## Rattus norvegicus Ropn1 Ropporin-1

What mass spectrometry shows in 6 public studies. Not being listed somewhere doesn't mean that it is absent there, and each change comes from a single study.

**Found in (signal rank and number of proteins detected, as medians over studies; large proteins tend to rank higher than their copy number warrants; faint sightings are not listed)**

testis — no. 580 of 3000 (4 studies, 460 to 1100)
Sertoli cells — no. 2000 of 4400 (1 study)
kidney — no. 1700 of 2700 (1 study)
spermatids — no. 2500 of 4200 (1 study)
spermatocytes — no. 3000 of 4300 (1 study)

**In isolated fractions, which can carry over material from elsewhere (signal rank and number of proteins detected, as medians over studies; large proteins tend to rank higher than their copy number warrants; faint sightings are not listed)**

spermatids, manchette — no. 37 of 1700 (1 study)

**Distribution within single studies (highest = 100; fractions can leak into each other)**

testis 100

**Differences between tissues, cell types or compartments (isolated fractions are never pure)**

testis vs liver, both fresh frozen, in Rattus norvegicus: quantified only in testis frozen (n=4)
testis vs kidney, in Rattus norvegicus: quantified only in testis (n=4)